# Arabidopsis thaliana At1g53345, DHHA1 domain protein [AT1G53345]

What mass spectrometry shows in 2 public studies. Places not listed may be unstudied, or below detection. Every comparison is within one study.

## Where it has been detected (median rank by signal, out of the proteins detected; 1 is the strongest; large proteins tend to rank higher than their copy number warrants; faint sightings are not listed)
- seedling	no. 3500 of 6100 (1 study)

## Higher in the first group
- Arabidopsis thaliana plants; nitrogen starvation vs control with nitrogen, in atg5 knockout: 2.2-fold (n=4)
- Arabidopsis thaliana plants; nitrogen starvation vs control with nitrogen, in atg7 knockout: 1.6-fold (n=4)

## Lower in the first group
- Arabidopsis thaliana plants; carbon starvation vs control with carbon, in atg5 knockout: 2.2-fold (n=4)
- Arabidopsis thaliana plants; carbon starvation vs control with carbon, in atg7 knockout: 2.5-fold (n=4)